## tsg101a – Tumor susceptibility 101a, Danio rerio [Q6IQ70]

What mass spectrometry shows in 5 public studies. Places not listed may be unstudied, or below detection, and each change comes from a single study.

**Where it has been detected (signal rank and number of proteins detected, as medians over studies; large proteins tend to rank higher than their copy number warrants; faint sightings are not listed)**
• PAC2 cells	rank 2300 of 6400 (1 study)
• ventricle	rank 3100 of 5000 (1 study)
• sperm	rank 3100 of 4700 (1 study)
• larva	rank 3600 of 6000 (1 study)
• larval trunk	rank 3900 of 6800 (1 study)
• atrium	rank 3400 of 5300 (1 study)